ATP5MG – ATP synthase F(0) complex subunit g, mitochondrial in Bos taurus [Q28852]

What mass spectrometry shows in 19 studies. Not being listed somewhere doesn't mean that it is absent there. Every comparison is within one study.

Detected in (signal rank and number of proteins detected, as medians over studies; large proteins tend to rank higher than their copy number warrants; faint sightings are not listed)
- granulosa cells — no. 200 of 4100 (1 study)
- sperm — no. 170 of 1700 (3 studies, 160 to 320)
- longissimus thoracis muscle — no. 250 of 600 (1 study)
- anterior pituitary — no. 1000 of 3800 (1 study)
- kidney — no. 1200 of 5200 (1 study)
- cerebral cortex — no. 690 of 1200 (1 study)
- endometrial epithelial cells — no. 980 of 1700 (1 study)
- testis — no. 1600 of 4400 (1 study)
- corpus luteum — no. 1000 of 1700 (1 study)
- rumen epithelium — no. 1500 of 3000 (1 study)
- cumulus cells — no. 1400 of 2100 (1 study)
- myoblasts — no. 2300 of 4800 (1 study)
- arcuate nucleus — no. 2800 of 4300 (1 study)

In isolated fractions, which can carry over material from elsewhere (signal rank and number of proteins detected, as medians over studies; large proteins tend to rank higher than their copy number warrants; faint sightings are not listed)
- heart, mitochondria — no. 70 of 3500 (1 study)
- retinal rod outer segment discs, membranes — no. 27 of 380 (1 study)
- rod outer segments, membranes — no. 510 of 2900 (1 study)

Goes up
- pregnancy month 1-2 vs estrous cycle day 8-12 — corpus luteum of German Fleckvieh dairy cows — 1.5-fold (n=8)
- conventional differentiation medium vs undifferentiated myoblasts in myoblast medium — primary bovine myoblast lines derived from skeletal muscle and expanded in culture — 2.5-fold (n=2)

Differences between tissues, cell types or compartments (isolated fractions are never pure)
- outer cortex region 1 vs outer cortex region 2 — insoluble fraction of lens cortex fiber cells from bovine lenses — 1.9-fold lower (n=4)